# CNAG_06088, Aspartate aminotransferase in Cryptococcus neoformans

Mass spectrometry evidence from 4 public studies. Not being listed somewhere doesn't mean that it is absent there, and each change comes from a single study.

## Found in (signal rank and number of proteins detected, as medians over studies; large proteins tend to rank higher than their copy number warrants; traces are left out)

  cultured cells	rank 220 of 2700 (3 studies, 200 to 280)

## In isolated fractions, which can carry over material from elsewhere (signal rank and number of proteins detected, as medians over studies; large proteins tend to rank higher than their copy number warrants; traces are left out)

  cultured cells, cytoplasm	rank 71 of 820 (1 study)

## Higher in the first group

  Cryptococcus neoformans KN99 cells | DMEM at 37°C and 5% CO2 vs YPD at 30°C, wild type | 2× (n=4)